Title: pfd-4 (Probable prefoldin subunit 4) in Caenorhabditis elegans

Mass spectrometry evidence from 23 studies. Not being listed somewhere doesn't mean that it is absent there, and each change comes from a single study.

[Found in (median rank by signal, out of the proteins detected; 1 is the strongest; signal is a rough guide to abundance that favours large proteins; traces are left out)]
whole animal	#1000 of 4300 (3 studies, 760 to 1700)
whole body	#1100 of 5100 (6 studies, 880 to 3500)
whole organism	#1200 of 4100 (4 studies, 640 to 1900)
embryo	#840 of 1900 (1 study)
young adult	#1400 of 4900 (3 studies, 700 to 2200)
larva	#1300 of 3300 (1 study)
adult worm	#1100 of 2100 (1 study)
L4 larva	#1700 of 3800 (2 studies, 950 to 2400)
dauer larva	#1500 of 3100 (1 study)
intestine	#1500 of 2100 (1 study)
gonad	#1600 of 2500 (1 study)

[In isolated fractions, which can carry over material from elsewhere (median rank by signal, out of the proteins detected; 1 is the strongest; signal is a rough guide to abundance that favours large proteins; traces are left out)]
whole-animal lysate, soluble fraction	#1200 of 4000 (1 study)

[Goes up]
daf-2(e1370) vs wild type, both at day 15 of adulthood — whole adult C. elegans worms — 1.6× (n=4)

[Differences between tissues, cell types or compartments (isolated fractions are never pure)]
gonad vs intestine, tissue pooled from five worms — Caenorhabditis elegans — 4.6× higher (n=4)